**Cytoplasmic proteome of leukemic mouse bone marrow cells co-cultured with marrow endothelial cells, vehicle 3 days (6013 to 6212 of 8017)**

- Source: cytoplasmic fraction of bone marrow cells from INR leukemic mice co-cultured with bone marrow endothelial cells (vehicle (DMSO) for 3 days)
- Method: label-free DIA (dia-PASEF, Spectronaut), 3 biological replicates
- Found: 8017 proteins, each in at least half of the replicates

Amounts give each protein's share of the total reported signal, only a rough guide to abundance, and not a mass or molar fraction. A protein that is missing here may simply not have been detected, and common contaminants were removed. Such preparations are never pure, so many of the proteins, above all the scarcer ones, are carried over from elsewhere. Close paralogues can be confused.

| Symbol | Protein name | Share (ppm) | Found in | Usual location |
| --- | --- | --- | --- | --- |
| Fbxw5 | F-box/WD repeat-containing protein 5 | 4.3 | 3/3 | cytoplasm |
| Fbxl15 | F-box/LRR-repeat protein 15 | 4.3 | 3/3 | cytoplasm |
| Pbx2 | Pre-B-cell leukemia transcription factor 2 | 4.3 | 3/3 | nucleus |
| Ehmt1 | Histone-lysine N-methyltransferase EHMT1 | 4.3 | 3/3 | nucleus and chromosome |
| Rab27b | Ras-related protein Rab-27B | 4.3 | 3/3 | membrane and late endosome |
| Zdhhc5 | Palmitoyltransferase ZDHHC5 | 4.3 | 3/3 | cell membrane |
| Klhdc10 | Kelch domain-containing protein 10 | 4.3 | 3/3 | nucleus and cytoplasm |
| Klhl2 | Kelch-like protein 2 | 4.3 | 3/3 | cytoplasm and cytoskeleton |
| Itga8 | Integrin alpha-8 | 4.3 | 3/3 | membrane and cell membrane |
| Rpain | RPA-interacting protein | 4.3 | 3/3 | nucleus |
| Gid4 | Glucose-induced degradation protein 4 homolog | 4.3 | 3/3 |  |
| Sowahc | Ankyrin repeat domain-containing protein SOWAHC | 4.3 | 3/3 |  |
| Etv3 | ETS translocation variant 3 | 4.3 | 3/3 | nucleus |
| Mbd1 | Methyl-CpG-binding domain protein 1 | 4.3 | 3/3 | nucleus and chromosome |
| Fahd2a | Oxaloacetate tautomerase Fahd2a, mitochondrial | 4.3 | 3/3 | mitochondrion |
| Rilpl1 | RILP-like protein 1 | 4.3 | 3/3 | cytoplasm and cytosol |
| Agpat1 | 1-acyl-sn-glycerol-3-phosphate acyltransferase alpha | 4.3 | 3/3 | endoplasmic reticulum |
| Mrpl18 | Large ribosomal subunit protein uL18m | 4.2 | 3/3 | mitochondrion |
| Amfr | E3 ubiquitin-protein ligase AMFR | 4.2 | 3/3 | endoplasmic reticulum |
| Qsox2 | Sulfhydryl oxidase 2 | 4.2 | 3/3 | membrane |
| Cep78 | Centrosomal protein of 78 kDa | 4.2 | 3/3 | cytoplasm and cytoskeleton |
| Ggact | Gamma-glutamylaminecyclotransferase | 4.2 | 3/3 |  |
| Tet3 | Methylcytosine dioxygenase TET3 | 4.2 | 3/3 | nucleus and chromosome |
| Hif1a | Hypoxia-inducible factor 1-alpha | 4.2 | 3/3 | cytoplasm and nucleus |
| Mex3c | RNA-binding E3 ubiquitin-protein ligase MEX3C | 4.2 | 3/3 | nucleus and cytoplasm |
| Ago4 | Protein argonaute-4 | 4.2 | 3/3 | cytoplasm and p-body |
| Cenpq | Centromere protein Q | 4.2 | 3/3 | nucleus and chromosome |
| Wwox | WW domain-containing oxidoreductase | 4.2 | 3/3 | cytoplasm and nucleus |
| P3h1 | Prolyl 3-hydroxylase 1 | 4.2 | 3/3 | endoplasmic reticulum and secreted |
| Sap30l | Histone deacetylase complex subunit SAP30L | 4.2 | 3/3 | nucleus and nucleolus |
| Rtel1 | Regulator of telomere elongation helicase 1 | 4.2 | 3/3 | nucleus |
| Cdk5rap2 | CDK5 regulatory subunit-associated protein 2 | 4.2 | 3/3 | cytoplasm and cytoskeleton |
| Snrnp35 | U11/U12 small nuclear ribonucleoprotein 35 kDa protein | 4.2 | 3/3 | nucleus |
| Tomm40 | Mitochondrial import receptor subunit TOM40 homolog | 4.2 | 3/3 | mitochondrion |
| Togaram1 | TOG array regulator of axonemal microtubules protein 1 | 4.2 | 3/3 | cell projection and cilium |
| Kctd20 | BTB/POZ domain-containing protein KCTD20 | 4.2 | 3/3 | cytoplasm |
| Ptov1 | Prostate tumor-overexpressed gene 1 protein homolog | 4.2 | 3/3 | cytoplasm and nucleus |
| Tex264 | Testis-expressed protein 264 homolog | 4.2 | 3/3 | endoplasmic reticulum and cytoplasmic vesicle |
| Grap | GRB2-related adapter protein | 4.2 | 3/3 | membrane and synapse |
| Aif1 | Allograft inflammatory factor 1 | 4.2 | 3/3 | cytoplasm and cytoskeleton |
| Kdm1b | Lysine-specific histone demethylase 1B | 4.2 | 3/3 | nucleus and chromosome |
| Mtmr10 | Myotubularin-related protein 10 | 4.2 | 3/3 |  |
| Hint3 | Adenosine 5'-monophosphoramidase HINT3 | 4.2 | 3/3 | cytoplasm and nucleus |
| Ecm1 | Extracellular matrix protein 1 | 4.2 | 3/3 | secreted and extracellular space |
| Ndc80 | Kinetochore protein NDC80 homolog | 4.2 | 3/3 | nucleus and chromosome |
| Rapgef3 | Rap guanine nucleotide exchange factor 3 | 4.2 | 3/3 | cytoplasm and membrane |
| Mrps14 | Small ribosomal subunit protein uS14m | 4.2 | 3/3 | mitochondrion |
| Itga3 | Integrin alpha-3 | 4.2 | 3/3 | cell membrane and cell projection |
| Selplg | P-selectin glycoprotein ligand 1 | 4.2 | 3/3 | cell membrane |
| Cbx8 | Chromobox protein homolog 8 | 4.2 | 3/3 | nucleus and chromosome |
| Prkab2 | 5'-AMP-activated protein kinase subunit beta-2 | 4.2 | 3/3 |  |
| Fads1 | Acyl-CoA (8-3)-desaturase | 4.1 | 3/3 | endoplasmic reticulum and mitochondrion |
| Cbfa2t2 | Protein CBFA2T2 | 4.1 | 3/3 | nucleus |
| Zc3h12c | Probable ribonuclease ZC3H12C | 4.1 | 3/3 |  |
| Tbc1d31 | TBC1 domain family member 31 | 4.1 | 3/3 | cytoplasm and cytoskeleton |
| Pigs | GPI-anchor transamidase component PIGS | 4.1 | 3/3 | endoplasmic reticulum |
| Taf6 | Transcription initiation factor TFIID subunit 6 | 4.1 | 3/3 | nucleus |
| Brca1 | Breast cancer type 1 susceptibility protein homolog | 4.1 | 3/3 | nucleus and chromosome |
| Yeats4 | YEATS domain-containing protein 4 | 4.1 | 3/3 | nucleus |
| Yif1a | Protein YIF1A | 4.1 | 3/3 | endoplasmic reticulum and Golgi |
| Rprd2 | Regulation of nuclear pre-mRNA domain-containing protein 2 | 4.1 | 3/3 |  |
| Atad3a | ATPase family AAA domain-containing protein 3A | 4.1 | 3/3 | mitochondrion |
| Srbd1 | S1 RNA-binding domain-containing protein 1 | 4.1 | 3/3 |  |
| Drosha | Ribonuclease 3 | 4.1 | 3/3 | nucleus and nucleolus |
| Atg4c | Cysteine protease ATG4C | 4.1 | 3/3 | cytoplasm |
| Vrk2 | Serine/threonine-protein kinase VRK2 | 4.1 | 3/3 | cytoplasm and endoplasmic reticulum |
| Ldah | Lipid droplet-associated hydrolase | 4.1 | 3/3 | lipid droplet and endoplasmic reticulum |
| Zbtb7a | Zinc finger and BTB domain-containing protein 7A | 4.1 | 3/3 | nucleus |
| Csnk1g2 | Casein kinase I isoform gamma-2 | 4.1 | 3/3 | cytoplasm and cell cortex |
| Uqcrfs1 | Cytochrome b-c1 complex subunit Rieske, mitochondrial | 4.1 | 3/3 | mitochondrion |
| Mlx | Max-like protein X | 4.1 | 3/3 | cytoplasm and nucleus |
| Med6 | Mediator of RNA polymerase II transcription subunit 6 | 4.1 | 3/3 | nucleus |
| Abcc1 | Multidrug resistance-associated protein 1 | 4.1 | 3/3 | cell membrane and basolateral cell membrane |
| Neo1 | Neogenin | 4.1 | 3/3 | cell membrane |
| Dcp2 | m7GpppN-mRNA hydrolase | 4.1 | 3/3 | cytoplasm and p-body |
| Fpgt | Fucose-1-phosphate guanylyltransferase | 4.1 | 3/3 | cytoplasm |
| Senp1 | Sentrin-specific protease 1 | 4.1 | 3/3 | nucleus and cytoplasm |
| Ppcdc | Phosphopantothenoylcysteine decarboxylase | 4.1 | 3/3 |  |
| Tp53bp2 | Apoptosis-stimulating of p53 protein 2 | 4.1 | 3/3 | cytoplasm and perinuclear region |
| Mrpl43 | Large ribosomal subunit protein mL43 | 4.1 | 3/3 | mitochondrion |
| Tamalin | General receptor for phosphoinositides 1-associated scaffold protein | 4.1 | 3/3 | cytoplasm and perinuclear region |
| Higd1a | HIG1 domain family member 1A, mitochondrial | 4.1 | 3/3 | mitochondrion |
| Ezh1 | Histone-lysine N-methyltransferase EZH1 | 4.1 | 3/3 | nucleus |
| Slfn2 | Schlafen family member 2 | 4.1 | 3/3 | cytoplasm |
| Zc3h12d | Probable ribonuclease ZC3H12D | 4.1 | 3/3 | cytoplasm and p-body |
| Apex2 | DNA-(apurinic or apyrimidinic site) endonuclease 2 | 4.1 | 3/3 | nucleus and cytoplasm |
| Pram1 | PML-RARA-regulated adapter molecule 1 | 4.1 | 3/3 |  |
| Fam76a | Protein FAM76A | 4.1 | 3/3 |  |
| Mboat7 | Membrane-bound acylglycerophosphatidylinositol O-acyltransferase MBOAT7 | 4 | 3/3 | endoplasmic reticulum |
| Ghitm | Growth hormone-inducible transmembrane protein | 4 | 3/3 | mitochondrion |
| Sec63 | Translocation protein SEC63 homolog | 4 | 3/3 | endoplasmic reticulum |
| Mrps6 | Small ribosomal subunit protein bS6m | 4 | 3/3 | mitochondrion |
| Ndufs8 | NADH dehydrogenase [ubiquinone] iron-sulfur protein 8, mitochondrial | 4 | 3/3 | mitochondrion |
| Sytl1 | Synaptotagmin-like protein 1 | 4 | 3/3 | endomembrane system and cell membrane |
| Arhgap5 | Rho GTPase-activating protein 5 | 4 | 3/3 | cytoplasm and cell membrane |
| Ift80 | Intraflagellar transport protein 80 homolog | 4 | 3/3 | cytoplasm and cytoskeleton |
| Ndufa2 | NADH dehydrogenase [ubiquinone] 1 alpha subcomplex subunit 2 | 4 | 3/3 | mitochondrion |
| Hp | Haptoglobin | 4 | 3/3 | secreted |
| S1pr1 | Sphingosine 1-phosphate receptor 1 | 4 | 3/3 | cell membrane and endosome |
| Atp5mc2 | ATP synthase F(0) complex subunit C2, mitochondrial | 4 | 3/3 | mitochondrion |
| Sdhc | Succinate dehydrogenase cytochrome b560 subunit, mitochondrial | 4 | 3/3 | mitochondrion |
| Alg2 | Alpha-1,3/1,6-mannosyltransferase ALG2 | 4 | 3/3 | endoplasmic reticulum |
| Pdia5 | Protein disulfide-isomerase A5 | 4 | 3/3 | endoplasmic reticulum |
| Man1a2 | Mannosyl-oligosaccharide 1,2-alpha-mannosidase IB | 4 | 3/3 | Golgi |
| Irak2 | Interleukin-1 receptor-associated kinase-like 2 | 4 | 3/3 |  |
| Gpr137b | Integral membrane protein GPR137B | 4 | 3/3 | lysosome |
| Dse | Dermatan-sulfate epimerase | 4 | 3/3 | endoplasmic reticulum and Golgi |
| Msl2 | E3 ubiquitin-protein ligase MSL2 | 4 | 3/3 | nucleus and chromosome |
| Abca1 | Phospholipid-transporting ATPase ABCA1 | 4 | 3/3 | cell membrane and endosome |
| Hsh2d | Hematopoietic SH2 domain-containing protein | 4 | 3/3 | cytoplasm and mitochondrion |
| Ndufv2 | NADH dehydrogenase [ubiquinone] flavoprotein 2, mitochondrial | 4 | 3/3 | mitochondrion |
| Bbln | Bublin coiled-coil protein | 4 | 3/3 | cell junction and cytoplasm |
| Ahdc1 | Transcription factor Gibbin | 4 | 3/3 | nucleus and chromosome |
| Mrc2 | C-type mannose receptor 2 | 4 | 3/3 | membrane |
| Tll1 | Tolloid-like protein 1 | 4 | 3/3 | secreted |
| Recql4 | ATP-dependent DNA helicase Q4 | 4 | 3/3 | cytoplasm and nucleus |
| Znf668 | Zinc finger protein 668 | 4 | 3/3 | nucleus |
| Mns1 | Meiosis-specific nuclear structural protein 1 | 4 | 3/3 | nucleus and cytoplasm |
| Lpcat1 | Lysophosphatidylcholine acyltransferase 1 | 4 | 3/3 | endoplasmic reticulum and Golgi |
| Sox5 | Transcription factor SOX-5 | 4 | 3/3 | nucleus |
| Ctso | Cathepsin O | 4 | 3/3 | lysosome |
| Fut11 | GDP-fucose protein O-fucosyltransferase 4 | 4 | 3/3 | endoplasmic reticulum |
| Siglec1 | Sialoadhesin | 3.9 | 2/3 | cell membrane and secreted |
| Degs1 | Sphingolipid delta(4)-desaturase DES1 | 3.9 | 3/3 | mitochondrion and endoplasmic reticulum |
| Ccne2 | G1/S-specific cyclin-E2 | 3.9 | 3/3 | nucleus |
| Dhrs7 | Dehydrogenase/reductase SDR family member 7 | 3.9 | 3/3 | endoplasmic reticulum |
| Sdccag8 | Serologically defined colon cancer antigen 8 homolog | 3.9 | 3/3 | cytoplasm and cytoskeleton |
| Patz1 | POZ (BTB) and AT hook-containing zinc finger 1 | 3.9 | 3/3 | nucleus |
| Phf19 | PHD finger protein 19 | 3.9 | 3/3 | nucleus |
| Mmut | Methylmalonyl-CoA mutase, mitochondrial | 3.9 | 3/3 | mitochondrion and cytoplasm |
| Gpaa1 | GPI-anchor transamidase component GPAA1 | 3.9 | 3/3 | endoplasmic reticulum |
| Znf787 | Zinc finger protein 787 | 3.9 | 3/3 | nucleus |
| Depdc1b | DEP domain-containing protein 1B | 3.9 | 3/3 |  |
| Znf281 | Zinc finger protein 281 | 3.9 | 3/3 | nucleus |
| Rab3ip | Rab-3A-interacting protein | 3.9 | 3/3 | cytoplasm and nucleus |
| Jup | Junction plakoglobin | 3.9 | 3/3 | cell junction and adherens junction |
| Emc2 | ER membrane protein complex subunit 2 | 3.9 | 3/3 | endoplasmic reticulum |
| Bst1 | ADP-ribosyl cyclase/cyclic ADP-ribose hydrolase 2 | 3.9 | 3/3 | cell membrane |
| Kiaa1671 | Uncharacterized protein KIAA1671 | 3.9 | 3/3 |  |
| Gatb | Glutamyl-tRNA(Gln) amidotransferase subunit B, mitochondrial | 3.9 | 3/3 | mitochondrion |
| Polh | DNA polymerase eta | 3.9 | 3/3 | nucleus |
| Dag1 | Dystroglycan 1 | 3.9 | 3/3 | secreted and extracellular space |
| Zkscan3 | Zinc finger protein with KRAB and SCAN domains 3 | 3.9 | 3/3 | nucleus and cytoplasm |
| Hivep2 | Transcription factor HIVEP2 | 3.9 | 3/3 | nucleus |
| Uqcrh | Cytochrome b-c1 complex subunit 6, mitochondrial | 3.9 | 3/3 | mitochondrion |
| Rinl | Ras and Rab interactor-like protein | 3.9 | 3/3 | cell projection and ruffle |
| Ppp6r2 | Serine/threonine-protein phosphatase 6 regulatory subunit 2 | 3.9 | 3/3 | cytoplasm |
| Smpdl3b | Acid sphingomyelinase-like phosphodiesterase 3b | 3.9 | 3/3 | secreted and cell membrane |
| Prtn3 | Myeloblastin | 3.9 | 3/3 | lysosome and secreted |
| Crocc | Rootletin | 3.9 | 3/3 | cytoplasm and cytoskeleton |
| Xrcc6 | X-ray repair cross-complementing protein 6 | 3.9 | 3/3 | nucleus and chromosome |
| Tceanc | Transcription elongation factor A N-terminal and central domain-containing protein | 3.9 | 3/3 |  |
| Timm50 | Mitochondrial import inner membrane translocase subunit TIM50 | 3.9 | 3/3 | mitochondrion |
| Rnf34 | E3 ubiquitin-protein ligase RNF34 | 3.9 | 3/3 | cell membrane and endomembrane system |
| Hebp2 | Heme-binding protein 2 | 3.9 | 3/3 | cytoplasm and mitochondrion |
| Ergic3 | Endoplasmic reticulum-Golgi intermediate compartment protein 3 | 3.9 | 3/3 | endoplasmic reticulum and Golgi |
| Cav2 | Caveolin-2 | 3.8 | 3/3 | nucleus and cytoplasm |
| Recql5 | ATP-dependent DNA helicase Q5 | 3.8 | 3/3 | nucleus and nucleoplasm |
| Lemd2 | LEM domain-containing protein 2 | 3.8 | 3/3 | nucleus and cytoplasm |
| Timm9 | Mitochondrial import inner membrane translocase subunit Tim9 | 3.8 | 3/3 | mitochondrion |
| Sidt2 | SID1 transmembrane family member 2 | 3.8 | 3/3 | lysosome and cell membrane |
| Kct2 | Keratinocyte-associated transmembrane protein 2 | 3.8 | 3/3 | membrane |
| Trim47 | E3 ubiquitin-protein ligase TRIM47 | 3.8 | 3/3 | cytoplasm and nucleus |
| Rnf216 | E3 ubiquitin-protein ligase RNF216 | 3.8 | 3/3 | cytoplasm and cytoplasmic vesicle |
| Asap2 | Arf-GAP with SH3 domain, ANK repeat and PH domain-containing protein 2 | 3.8 | 3/3 | cytoplasm and Golgi |
| Tmx2 | Thioredoxin-related transmembrane protein 2 | 3.8 | 3/3 | endoplasmic reticulum and mitochondrion |
| Dnajc11 | DnaJ homolog subfamily C member 11 | 3.8 | 3/3 | mitochondrion |
| Slc2a6 | Solute carrier family 2, facilitated glucose transporter member 6 | 3.8 | 3/3 | lysosome |
| Znf526 | Zinc finger protein 526 | 3.8 | 3/3 | nucleus |
| Wdr53 | WD repeat-containing protein 53 | 3.8 | 3/3 |  |
| Tars2 | Threonine--tRNA ligase, mitochondrial | 3.8 | 3/3 | mitochondrion |
| Taco1 | Translational activator of cytochrome c oxidase 1 | 3.8 | 3/3 | mitochondrion |
| Wrap73 | WD repeat-containing protein WRAP73 | 3.8 | 3/3 | cytoplasm and cytoskeleton |
| Rnf146 | E3 ubiquitin-protein ligase RNF146 | 3.8 | 3/3 | cytoplasm and cytosol |
| D17h6s53e | Uncharacterized protein C6orf47 homolog | 3.8 | 3/3 |  |
| Sigmar1 | Sigma non-opioid intracellular receptor 1 | 3.8 | 3/3 | nucleus and cytoplasmic vesicle |
| Relb | Transcription factor RelB | 3.8 | 3/3 | nucleus and cytoplasm |
| Lrrc28 | Leucine-rich repeat-containing protein 28 | 3.8 | 3/3 |  |
| Tm7sf3 | Transmembrane 7 superfamily member 3 | 3.8 | 3/3 | cell membrane |
| Ostc | Oligosaccharyltransferase complex subunit OSTC | 3.8 | 3/3 | endoplasmic reticulum and membrane |
| Tmem165 | Putative divalent cation/proton antiporter TMEM165 | 3.8 | 3/3 | Golgi |
| Cyba | Cytochrome b-245 light chain | 3.8 | 3/3 | cell membrane |
| Adap2 | Arf-GAP with dual PH domain-containing protein 2 | 3.8 | 3/3 | cytoplasm and cell membrane |
| Mapk12 | Mitogen-activated protein kinase 12 | 3.8 | 3/3 | cytoplasm and nucleus |
| Smox | Spermine oxidase | 3.8 | 3/3 | cytoplasm and nucleus |
| Cul7 | Cullin-7 | 3.8 | 3/3 | cytoplasm and cytoskeleton |
| Ufsp1 | Ufm1-specific protease 1 | 3.8 | 3/3 | cytoplasm and cytosol |
| Abhd10 | Palmitoyl-protein thioesterase ABHD10, mitochondrial | 3.8 | 3/3 | mitochondrion |
| Uqcr10 | Cytochrome b-c1 complex subunit 9 | 3.8 | 3/3 | mitochondrion |
| Dnm1 | Dynamin-1 | 3.8 | 3/3 | cell membrane and membrane |
| Mrps5 | Small ribosomal subunit protein uS5m | 3.8 | 3/3 | mitochondrion |
| Oas1a | 2'-5'-oligoadenylate synthase 1A | 3.8 | 3/3 | cytoplasm and mitochondrion |
| Fcf1 | rRNA-processing protein FCF1 homolog | 3.8 | 3/3 | nucleus and nucleolus |
| Tomm22 | Mitochondrial import receptor subunit TOM22 homolog | 3.7 | 3/3 | mitochondrion |
| Dgkq | Diacylglycerol kinase theta | 3.7 | 3/3 | cytoplasm and cytosol |
| Lrrc75a | Leucine-rich repeat-containing protein 75A | 3.7 | 3/3 |  |
| Eps8l1 | Epidermal growth factor receptor kinase substrate 8-like protein 1 | 3.7 | 3/3 | cytoplasm |
| Bcar1 | Breast cancer anti-estrogen resistance protein 1 | 3.7 | 3/3 | cell junction and focal adhesion |
| Clpx | ATP-dependent clpX-like chaperone, mitochondrial | 3.7 | 3/3 | mitochondrion |
| Ipp | Actin-binding protein IPP | 3.7 | 3/3 | cytoplasm and cytoskeleton |